# Caenorhabditis elegans U1 small nuclear ribonucleoprotein 70 kDa (rnp-7)

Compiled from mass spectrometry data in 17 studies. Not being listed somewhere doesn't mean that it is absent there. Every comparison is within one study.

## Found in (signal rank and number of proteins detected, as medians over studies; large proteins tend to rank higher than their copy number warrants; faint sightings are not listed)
whole organism	rank 1400 of 4500 (4 studies, 960 to 2000)
whole body	rank 1800 of 5100 (4 studies, 1300 to 2800)
young adult	rank 1900 of 5200 (2 studies, 1800 to 2000)
gonad	rank 1700 of 2500 (1 study)
whole animal	rank 2600 of 5000 (3 studies, 1500 to 2800)

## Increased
insoluble protein aggregates from Caenorhabditis elegans | day 6 vs day 0, wild type | 2.3x (n=3)

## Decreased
insoluble fraction of lysate from non-synchronized hsp-17 deletion Caenorhabditis elegans heated at 37 °C | added Sip1 vs no added chaperone | 2.6x (n=4)

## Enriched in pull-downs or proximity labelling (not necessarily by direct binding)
TurboID proximity-labelling pull-downs from adult Caenorhabditis elegans | TurboID::PRG-1 pull-down vs TurboID::PIE-1 3'UTR control | 6.9x (n=3)
oligo(dT) pull-downs from young adult vhl-1(ok161) mutant Caenorhabditis elegans worms | UV-crosslinked vs non-crosslinked oligo(dT) capture, vhl-1(ok161) mutant | 17x (n=2)

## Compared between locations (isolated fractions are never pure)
Caenorhabditis elegans | gonad vs intestine, single-worm tissue | 4x higher (n=6)
Caenorhabditis elegans | gonad vs intestine, tissue pooled from five worms | 2.7x higher (n=4)